## Proteasome inhibitor PI31 subunit (PSMF1) in Sus scrofa [A0A287ALF9]

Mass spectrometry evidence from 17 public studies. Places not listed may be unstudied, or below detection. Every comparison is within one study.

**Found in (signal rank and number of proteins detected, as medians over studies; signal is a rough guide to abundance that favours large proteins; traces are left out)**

• lung	rank 990 of 6100 (1 study)
• artery	rank 630 of 2100 (1 study)
• lung	rank 1200 of 4600 (1 study)
• pituitary gland	rank 1400 of 6400 (1 study)
• longissimus dorsi muscle	rank 1400 of 5100 (1 study)
• right atrium	rank 1600 of 5200 (1 study)
• heart	rank 1100 of 2400 (1 study)
• left atrium	rank 1600 of 5200 (1 study)
• heart left ventricle	rank 1300 of 3500 (1 study)
• pancreatic ductal organoids	rank 2100 of 8300 (1 study)
• pancreas	rank 1900 of 6500 (2 studies, 1600 to 2100)
• right ventricle	rank 1700 of 5000 (1 study)
• left ventricle	rank 1800 of 5000 (1 study)
• skeletal muscle	rank 1500 of 3000 (1 study)
• liver	rank 2300 of 5600 (1 study)
• cerebral cortex	rank 2100 of 4600 (1 study)
• peripheral blood mononuclear cells	rank 1700 of 2800 (1 study)
• stomach fundus	rank 1600 of 2400 (1 study)
• caudate nucleus	rank 2700 of 5100 (1 study)
• granulosa cells	rank 2600 of 4300 (1 study)

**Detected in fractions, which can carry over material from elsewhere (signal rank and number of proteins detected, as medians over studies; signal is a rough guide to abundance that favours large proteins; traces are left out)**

• artery, decellularized extracellular matrix	rank 450 of 2400 (1 study)

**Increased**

• longissimus dorsi muscle of small-body Lijiang pigs | 6 months vs 0 months old, small-body Lijiang pigs | 1.6x (n=3)

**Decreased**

• skeletal muscle (tibialis cranialis) of 3.5-month-old pigs | Duchenne muscular dystrophy model (DMD exon 52 deletion) vs wild type | 1.9x (n=3)